## Nudt15, Nucleotide triphosphate diphosphatase NUDT15, Mus musculus [Q8BG93]

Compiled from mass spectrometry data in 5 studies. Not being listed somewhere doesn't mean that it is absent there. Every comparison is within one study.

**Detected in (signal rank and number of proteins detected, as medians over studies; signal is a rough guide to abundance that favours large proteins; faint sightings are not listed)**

• B cells — no. 4000 of 6000 (1 study)

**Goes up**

• 4 weeks vs 1 week of age [spleen of C57BL/6J mice]: 1.5× (n=10)

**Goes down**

• LPS + IL-4 stimulation vs naive [primary B cells from mouse lymph nodes, activated in culture]: 2.3× (n=3)
• anti-CD40 + IL-4 (40 h) vs naive [B cells purified from lymph nodes of adult C57BL/6 mice]: 2.5× (n=3)
• anti-IgM (40 h) vs naive [B cells purified from lymph nodes of adult C57BL/6 mice]: 3.3× (n=3)
• anti-IgM + anti-CD40 (40 h) vs naive [B cells purified from lymph nodes of adult C57BL/6 mice]: 3× (n=3)
• anti-IgM + anti-CD40 + IL-4 (40 h) vs naive [B cells purified from lymph nodes of adult C57BL/6 mice]: 4.6× (n=3)
• anti-IgM + IL-4 (40 h) vs naive [B cells purified from lymph nodes of adult C57BL/6 mice]: 2.9× (n=3)
• FOXK1 overexpression vs empty vector, both activated with CD3/CD28 for 24 h [primary CD4+ T cells from mice transduced with a Foxk1 vector vs primary CD4+ T cells from mice transduced with an empty vector]: 1.8× (n=4)
• Elp3 knockout vs control, both DMSO [mouse EPP2 pancreatic cancer cells with doxycycline-induced Cas9]: 1.9× (n=5)
• 50 nM rapamycin (40 h) vs DMSO in control cells [mouse EPP2 pancreatic cancer cells with doxycycline-induced Cas9]: 2× (n=5)
• 50 nM rapamycin (40 h) vs DMSO in Ctu1 knockout cells [mouse EPP2 pancreatic cancer cells with doxycycline-induced Cas9]: 1.6× (n=5)
• Pkp2 conditional knockout vs control [right ventricle of mice]: 1.5× (n=5)